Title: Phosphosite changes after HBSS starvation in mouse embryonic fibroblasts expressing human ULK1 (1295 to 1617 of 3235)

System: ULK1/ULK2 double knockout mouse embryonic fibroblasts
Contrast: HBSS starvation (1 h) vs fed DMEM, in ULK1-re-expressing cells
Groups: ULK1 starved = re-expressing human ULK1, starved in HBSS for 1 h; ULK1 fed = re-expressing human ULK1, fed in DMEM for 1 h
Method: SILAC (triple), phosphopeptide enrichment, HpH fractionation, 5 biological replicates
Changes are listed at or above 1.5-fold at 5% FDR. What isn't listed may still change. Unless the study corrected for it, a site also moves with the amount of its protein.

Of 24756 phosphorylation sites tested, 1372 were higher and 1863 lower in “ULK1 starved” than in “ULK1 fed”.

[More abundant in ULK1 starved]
Gene	Site	Accession	Fold
Pcm1	T1847	Q9R0L6	1.8-fold
Ctnnd1	S899	P30999	1.8-fold
Wipi2	S370	Q80W47	1.8-fold
Ncam1	S774	P13595	1.8-fold
Lrba	S979	Q9ESE1	1.8-fold
Map1b	S1662	P14873	1.8-fold
Cstpp1	T298	Q8BHR8	1.8-fold
Gzf1	S193	Q4VBD9	1.8-fold
Yap1	S113	P46938	1.8-fold
Cap1	T306	P40124	1.8-fold
Traf6	S291	P70196	1.8-fold
Fam98a	S258	Q3TJZ6	1.8-fold
Znf281	T653	Q99LI5	1.8-fold
Pex3	S222	Q9QXY9	1.8-fold
Wdr62	S33	Q3U3T8	1.8-fold
Ilf3	S190	Q9Z1X4	1.8-fold
Adnp	S737	Q9Z103	1.8-fold
Syap1	S39	Q9D5V6	1.8-fold
Cep170b	S843	Q80U49	1.8-fold
Maged2	S191	Q9ER67	1.8-fold
Inpp5j	S279	P59644	1.8-fold
Tmx2	S211	Q9D710	1.8-fold
Rfx7	S299	F8VPJ6	1.8-fold
Psme4	S1121	Q5SSW2	1.8-fold
Gapvd1	S892	Q6PAR5	1.8-fold
Nes	S813	Q6P5H2	1.8-fold
Cic	T470	Q924A2	1.8-fold
Prrc2a	T1085	Q7TSC1	1.8-fold
Cdr2l	S407	A2A6T1	1.8-fold
Chd3	S125	B1AR17	1.8-fold
Dvl3	S125	Q61062	1.8-fold
Arhgef2	S931	Q60875	1.8-fold
Zc3hc1	S337	Q80YV2	1.8-fold
Epn3	T494	Q91W69	1.8-fold
Haus6	S386	Q6NV99	1.8-fold
Chordc1	S137	Q9D1P4	1.8-fold
Dbn1	S142	Q9QXS6	1.8-fold
Pak4	S293	Q8BTW9	1.8-fold
Rsf1	S1286	E9PWW9	1.8-fold
Ehbp1l1	S1383	Q99MS7	1.8-fold
Cic	T2105	Q924A2	1.8-fold
Tbc1d1	S621	Q60949	1.8-fold
Bmpr2	S680	O35607	1.8-fold
Zmynd8	S490	A2A484	1.8-fold
Msn	S74	P26041	1.8-fold
Rbpms2	S18	Q8VC52	1.8-fold
Bcl9l	S21	Q67FY2	1.8-fold
Cracd	S493	Q5PR69	1.8-fold
Klc2	S550	O88448	1.8-fold
Tagln2	S163	Q9WVA4	1.8-fold
Map1b	S1260	P14873	1.8-fold
Synrg	S804	Q5SV85	1.8-fold
Slc7a1	S457	Q09143	1.8-fold
Tns2	S825	Q8CGB6	1.8-fold
Pnkp	S114	Q9JLV6	1.8-fold
Itga3	S1044	Q62470	1.8-fold
Ahnak	T719	E9Q616	1.8-fold
Mier1	S487	Q5UAK0	1.8-fold
Cnnm4	S657	Q69ZF7	1.8-fold
Yap1	S94	P46938	1.8-fold
Stk39	S383	Q9Z1W9	1.8-fold
Ncapd2	S598	Q8K2Z4	1.8-fold
Dbn1	S134	Q9QXS6	1.8-fold
Cct4	S381	P80315	1.8-fold
Ankhd1	S1554	E9PUR0	1.8-fold
Gnai3	S62	Q9DC51	1.8-fold
Bag3	S357	Q9JLV1	1.8-fold
Brwd1	S418	Q921C3	1.8-fold
Fmn1	S1017	Q05860	1.8-fold
Nhsl1	S563	Q8CAF4	1.8-fold
Clasp1	S1193	Q80TV8	1.8-fold
Eef2k	S391	O08796	1.8-fold
Bmi1	S110	P25916	1.8-fold
Brd8	S456	Q8R3B7	1.8-fold
Tcf20	S554	Q9EPQ8	1.8-fold
Xkr5	S597	Q5GH66	1.8-fold
Ralgapa2	S820	A3KGS3	1.8-fold
Pex3	S221	Q9QXY9	1.8-fold
Ncapd2	S586	Q8K2Z4	1.8-fold
Ahctf1	S1305	Q8CJF7	1.8-fold
Mrnip	S140	Q9D1F5	1.7-fold
Map1s	S658	Q8C052	1.7-fold
Znf827	S145	Q505G8	1.7-fold
Atxn1l	T328	P0C7T6	1.7-fold
Ripk4	S392	Q9ERK0	1.7-fold
Sh2b3	S129	O09039	1.7-fold
Basp1	T31	Q91XV3	1.7-fold
Bptf	S607	A2A654	1.7-fold
Ubr4	S620	A2AN08	1.7-fold
Gm10036	T47	E9PYL9	1.7-fold
Taf3	T224	Q5HZG4	1.7-fold
Dennd1a	S473	Q8K382	1.7-fold
Ranbp2	S796	Q9ERU9	1.7-fold
Cttnbp2nl	S567	Q99LJ0	1.7-fold
Phgdh	S287	Q61753	1.7-fold
Dst	S1970	Q91ZU6	1.7-fold
Heatr3	S649	Q8BQM4	1.7-fold
Nfkbib	S346	Q60778	1.7-fold
Map1a	S1796	Q9QYR6	1.7-fold
Polm	S12	Q9JIW4	1.7-fold
Per2	S1231	O54943	1.7-fold
Zc3h13	S1295 and/or S1297	E9Q784	1.7-fold
Naa10	S209	Q9QY36	1.7-fold
Ogfr	S563	Q99PG2	1.7-fold
Ssh1	S9	Q76I79	1.7-fold
Tom1	S472	O88746	1.7-fold
Pak1	T230	O88643	1.7-fold
Ctnnd1	S346	P30999	1.7-fold
Rabepk	S317	Q8VCH5	1.7-fold
Uso1	S828	Q9Z1Z0	1.7-fold
Dab2	S394	P98078	1.7-fold
Foxk2	S230	Q3UCQ1	1.7-fold
Adnp	S98	Q9Z103	1.7-fold
Clasp2	S543	Q8BRT1	1.7-fold
Rapgef1	S10	Q3UHC1	1.7-fold
Cog4	S6	Q8R1U1	1.7-fold
Stim2	S626	P83093	1.7-fold
Zw10	S14	O54692	1.7-fold
Serpinb13	S70	Q8CDC0	1.7-fold
Pard3	S849	Q99NH2	1.7-fold
Arfip1	S17	G5E8V9	1.7-fold
Nsd2	T422	Q8BVE8	1.7-fold
Nmt1	S47	O70310	1.7-fold
Micall1	S647	Q8BGT6	1.7-fold
Tp53bp1	S80	P70399	1.7-fold
Mical3	S977	Q8CJ19	1.7-fold
Ercc5	S384	P35689	1.7-fold
Znf280c	S570	Q6P3Y5	1.7-fold
Nasp	S208	Q99MD9	1.7-fold
Eya3	S375	P97480	1.7-fold
Slc1a5	S506	P51912	1.7-fold
Sfpq	T679	Q8VIJ6	1.7-fold
Fam171a2	S445	A2A699	1.7-fold
Rb1cc1	S237	Q9ESK9	1.7-fold
Nup88	T526	Q8CEC0	1.7-fold
Klhdc4	S418	Q921I2	1.7-fold
Actn4	S368	P57780	1.7-fold
Fkbp8	S348	O35465	1.7-fold
Prrc2a	S1090	Q7TSC1	1.7-fold
Sgta	T305	Q8BJU0	1.7-fold
Sbno1	S212	Q689Z5	1.7-fold
Ppfia3	S683	P60469	1.7-fold
Plec	S4629	Q9QXS1	1.7-fold
Map4	S760	P27546	1.7-fold
Pbx2	S330	O35984	1.7-fold
Ythdc2	S1236	B2RR83	1.7-fold
Flnb	S2465	Q80X90	1.7-fold
Insr	S1338	P15208	1.7-fold
Map4	S598	P27546	1.7-fold
Eif2ak2	S163	Q03963	1.7-fold
Ankrd10	S348	Q99LW0	1.7-fold
Plec	S4633	Q9QXS1	1.7-fold
Cep170b	S840	Q80U49	1.7-fold
Cdc42ep4	S116	Q9JM96	1.7-fold
Rangap1	S444	P46061	1.7-fold
Zw10	S12	O54692	1.7-fold
Mapkbp1	S19	Q6NS57	1.7-fold
Hectd1	S1576	Q69ZR2	1.7-fold
Tuba1c	S48	P68373	1.7-fold
Ppp1r12a	T694	Q9DBR7	1.7-fold
Gas2l1	S316	Q8JZP9	1.7-fold

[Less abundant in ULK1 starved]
Gene	Residue	Accession	Fold
Phactr4	S145	Q501J7	2.3-fold
Rsl1d1	T360	Q8BVY0	2.3-fold
Ppfia1	S692	B2RXQ2	2.3-fold
Flna	T1750	Q8BTM8	2.3-fold
Uvrag	S549	Q8K245	2.3-fold
Nfat5	S566	Q9WV30	2.3-fold
Hdac4	S398	Q6NZM9	2.3-fold
Pwwp2b	S210	E9Q9M8	2.3-fold
Marcks	T143	P26645	2.3-fold
C2cd5	S295	Q7TPS5	2.3-fold
Arhgap29	S1028	Q8CGF1	2.3-fold
Srrm2	S1399	Q8BTI8	2.3-fold
Nop56	S566	Q9D6Z1	2.3-fold
Lmo7	S64	E9PYF4	2.3-fold
Atf3	T162	Q60765	2.3-fold
Slc23a2	S78	Q9EPR4	2.3-fold
Itpkb	S42	B2RXC2	2.3-fold
Cep170b	S421	Q80U49	2.3-fold
Wiz	S1029	O88286	2.3-fold
Wiz	S1188	O88286	2.3-fold
Secisbp2	S229	Q3U1C4	2.3-fold
Ggt7	S72	Q99JP7	2.3-fold
Bod1l	S2888	E9Q6J5	2.3-fold
Dtna	T501	Q9D2N4	2.3-fold
Irs1	S999	P35569	2.3-fold
Caskin2	S358	Q8VHK1	2.3-fold
Fndc3a	S100	Q8BX90	2.3-fold
Baz1b	S330	Q9Z277	2.3-fold
Arhgap29	S169	Q8CGF1	2.3-fold
Srsf5	S230	O35326	2.3-fold
Q80X32	S137	Q80X32	2.2-fold
Mylk	S377	Q6PDN3	2.2-fold
Ankle2	S266	Q6P1H6	2.2-fold
Ssrp1	S621	Q08943	2.2-fold
Npm1	S139	Q61937	2.2-fold
Cic	S662	Q924A2	2.2-fold
Srrm2	T2553	Q8BTI8	2.2-fold
Micall2	S832	Q3TN34	2.2-fold
Map4k4	S668	P97820	2.2-fold
Ahnak	S576	E9Q616	2.2-fold
Stac	S56	P97306	2.2-fold
Rrp1b	S705	Q91YK2	2.2-fold
Ppp1r1b	S97	Q60829	2.2-fold
Mki67	T527	E9PVX6	2.2-fold
Cald1	S728	E9QA15	2.2-fold
Orc1	S332	Q9Z1N2	2.2-fold
Dock7	S1305	Q8R1A4	2.2-fold
Nrip1	S808	Q8CBD1	2.2-fold
Cald1	T705	E9QA15	2.2-fold
Eeig2	S162	Q8BQS4	2.2-fold
Atn1	S662	O35126	2.2-fold
Ark2n	S145	Q8BH50	2.2-fold
Srgap3	S837	Q812A2	2.2-fold
Nfic	S276	P70255	2.2-fold
Rad51ap1	S276	Q8C551	2.2-fold
Mtss2	S564	Q6P9S0	2.2-fold
Pi4k2a	S9	Q2TBE6	2.2-fold
Zfp36l2	S480	P23949	2.2-fold
Larp4b	S453	Q6A0A2	2.2-fold
Ankle2	S535	Q6P1H6	2.2-fold
Znf652	S203	Q5DU09	2.2-fold
Dusp16	S441	Q6PCP3	2.2-fold
Fhdc1	S681	Q3ULZ2	2.2-fold
Pnn	S120	O35691	2.2-fold
Npm1	T217	Q61937	2.2-fold
Ece1	S33	Q4PZA2	2.2-fold
Gpbp1	S49	Q6NXH3	2.2-fold
Ddx3x	S594	Q62167	2.2-fold
Fyttd1	S117	Q91Z49	2.2-fold
Usp36	S716	B1AQJ2	2.2-fold
Svil	S761	Q8K4L3	2.2-fold
Etv3	S159	Q8R4Z4	2.2-fold
Hapstr1	S167	Q14AM7	2.2-fold
Morc3	S563	F7BJB9	2.2-fold
Phf23	S64	Q8BSN5	2.2-fold
Clmn	S537	Q8C5W0	2.2-fold
Tcirg1	S684	Q9JHF5	2.2-fold
Mlf1	S34	Q9QWV4	2.2-fold
Sphk1	S225	Q8CI15	2.2-fold
Pcdh18	S937	Q8VHR0	2.2-fold
Ccdc141	S1270	E9Q8Q6	2.2-fold
Baz1b	S204	Q9Z277	2.2-fold
Pbk	S18	Q9JJ78	2.2-fold
Sipa1l2	S1082	Q80TE4	2.2-fold
Larp1	T765	Q6ZQ58	2.2-fold
Ccser1	S330	Q8C0C4	2.2-fold
Znf521	S605	Q6KAS7	2.2-fold
Phldb2	T546	Q8K1N2	2.2-fold
Snrpc	S17	Q62241	2.2-fold
Zup1	S182	Q3T9Z9	2.2-fold
Nhsl2	S499	B1AXH1	2.2-fold
Pym1	S138	Q8CHP5	2.2-fold
Arid5b	S566	Q8BM75	2.2-fold
Mcph1	T126	Q7TT79	2.2-fold
Tacc3	T59	Q9JJ11	2.2-fold
Phka2	S735	Q8BWJ3	2.2-fold
Ahnak	S1321	E9Q616	2.2-fold
Krtcap2	T124	Q5RL79	2.2-fold
Atrx	S84	Q61687	2.2-fold
Ctdspl	S20	P58465	2.2-fold
Nsd3	S478	Q6P2L6	2.2-fold
Nolc1	T212	E9Q5C9	2.2-fold
Prpf3	S133	Q922U1	2.2-fold
Arhgap6	S112	O54834	2.2-fold
Kmt2d	S2231	Q6PDK2	2.2-fold
E2f4	T14	Q8R0K9	2.2-fold
Raver1	S677	Q9CW46	2.2-fold
Ddx3y	S592	Q62095	2.2-fold
Nolc1	S394	E9Q5C9	2.2-fold
Rnf113a1	S6	Q8R3P8	2.2-fold
Sntb1	S86	Q99L88	2.2-fold
Ppfia1	S690	B2RXQ2	2.2-fold
Usp36	S678	B1AQJ2	2.2-fold
Irf2bp2	S226	E9Q1P8	2.2-fold
Znf592	S78	Q8BHZ4	2.2-fold
Yap1	S352	P46938	2.2-fold
Nfil3	S301	O08750	2.2-fold
Cenpe	S2414	Q6RT24	2.2-fold
Zcchc8	S503	Q9CYA6	2.1-fold
Inf2	S1251	Q0GNC1	2.1-fold
Il1rap	S566	Q61730	2.1-fold
Rps6ka1	S352	P18653	2.1-fold
Rbl1	S983	Q64701	2.1-fold
Rictor	S1173	Q6QI06	2.1-fold
Rrm2	T33	P11157	2.1-fold
Brca1	S686	P48754	2.1-fold
Rc3h2	S1015	P0C090	2.1-fold
Pbk	S58	Q9JJ78	2.1-fold
Mta1	T564	Q8K4B0	2.1-fold
Phf23	S74	Q8BSN5	2.1-fold
Mecom	S728	P14404	2.1-fold
Svil	S632	Q8K4L3	2.1-fold
Ahctf1	S1928	Q8CJF7	2.1-fold
Fndc3a	S1014	Q8BX90	2.1-fold
Mybbp1a	T1256	Q7TPV4	2.1-fold
Numa1	S1844	E9Q7G0	2.1-fold
Add3	S423	Q9QYB5	2.1-fold
Irs1	S1097	P35569	2.1-fold
Sptbn1	S2168	Q62261	2.1-fold
Baz1b	S374	Q9Z277	2.1-fold
Rnf187	S200	Q8BFX1	2.1-fold
Limch1	S757	Q3UH68	2.1-fold
Tiam1	S52	Q60610	2.1-fold
Irf2bp1	S371	Q8R3Y8	2.1-fold
Cenpc	T375	P49452	2.1-fold
Chd1	S1079	P40201	2.1-fold
Mbd1	S440	Q9Z2E2	2.1-fold
Rtkn	S106	Q8C6B2	2.1-fold
Pbrm1	S39	Q8BSQ9	2.1-fold
Phldb1	S387	Q6PDH0	2.1-fold
Irs1	S3	P35569	2.1-fold
Cmklr1	S350	P97468	2.1-fold
Sun2	S83	Q8BJS4	2.1-fold
Sugp2	S206	Q8CH09	2.1-fold
Scarf2	S695	P59222	2.1-fold
Tent4b	S58	Q68ED3	2.1-fold
Vcam1	S166	P29533	2.1-fold
Sp100	S314	O35892	2.1-fold
Nufip1	S333	Q9QXX8	2.1-fold
Ankrd11	S1777	E9Q4F7	2.1-fold
Gorasp2	T225	Q99JX3	2.1-fold
Mylk	S602	Q6PDN3	2.1-fold